## TXNDC17 (Thioredoxin domain-containing protein 17), Sus scrofa

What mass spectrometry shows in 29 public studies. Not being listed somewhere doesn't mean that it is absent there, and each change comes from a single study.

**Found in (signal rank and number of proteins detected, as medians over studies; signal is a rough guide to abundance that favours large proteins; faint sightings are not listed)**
* kidney: #360 of 3300 (1 study)
* pancreatic ductal organoids: #710 of 8300 (1 study)
* pancreas: #680 of 6500 (2 studies, 500 to 870)
* longissimus dorsi muscle: #680 of 5100 (1 study)
* liver: #600 of 3700 (2 studies, 290 to 900)
* proximal colon: #680 of 3500 (1 study)
* lung: #750 of 4200 (2 studies, 670 to 830)
* skeletal muscle: #670 of 3000 (1 study)
* lung: #840 of 4600 (1 study)
* peripheral blood mononuclear cells: #810 of 2800 (1 study)
* heart: #740 of 2400 (1 study)
* heart left ventricle: #750 of 2400 (2 studies, 590 to 910)
* fermented sausage (Sus scrofa with Lactococcus lactis): #680 of 1900 (1 study)
* sperm: #680 of 1800 (1 study)
* oocytes: #690 of 1700 (1 study)
* jejunum: #740 of 1300 (1 study)
* jejunum (Sus scrofa domesticus with Porcine epidemic diarrhea virus): #740 of 1300 (1 study)
* cecum: #1200 of 3500 (1 study)
* cerebral cortex: #1500 of 4600 (1 study)
* airway leukocytes: #1200 of 2400 (1 study)
* IPEC-J2 cells (Sus scrofa with Salmonella enterica): #1100 of 2100 (1 study)
* ileum: #1400 of 3300 (1 study)
* lung lower lobe: #1500 of 3200 (1 study)
* sperm: #1100 of 1700 (1 study)
* distal colon: #1500 of 3200 (1 study)
* lung upper lobe: #1500 of 2900 (1 study)
* artery: #1300 of 2100 (1 study)
* caudate nucleus: #2000 of 5100 (1 study)
* IPEC-J2 cells: #1300 of 2000 (1 study)
* duodenum: #1800 of 3500 (1 study)
* pituitary gland: #3500 of 6400 (1 study)
* endometrium: #3200 of 5100 (1 study)

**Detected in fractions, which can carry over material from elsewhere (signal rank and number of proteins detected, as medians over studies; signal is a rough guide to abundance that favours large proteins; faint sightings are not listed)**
* kidney, cytosol: #350 of 1600 (1 study)
* liver, cytosol: #350 of 1300 (1 study)
* seminal plasma, extracellular vesicles: #430 of 1700 (1 study)